# Hmgcs1, 3-hydroxy-3-methylglutaryl coenzyme A synthase in Cricetulus griseus

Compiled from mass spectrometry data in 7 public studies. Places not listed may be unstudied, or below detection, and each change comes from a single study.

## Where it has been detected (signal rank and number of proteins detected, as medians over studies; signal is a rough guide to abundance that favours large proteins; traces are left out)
CHO cells [rank 22 of 1100 (1 study)]
CHO-K1GS cells [rank 290 of 4700 (1 study)]
CHO-K1 cells [rank 270 of 3000 (5 studies, 24 to 1700)]
V79 cells [rank 860 of 2200 (1 study)]

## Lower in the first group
CHO DP-12 cells in fed-batch suspension culture, day 6; concentrated feed (hyperosmolality) vs control medium addition, day 6: 1.7-fold (n=4)
CHO DP-12 cells in fed-batch suspension culture, day 8; concentrated feed (hyperosmolality) vs control medium addition, day 8: 2-fold (n=4)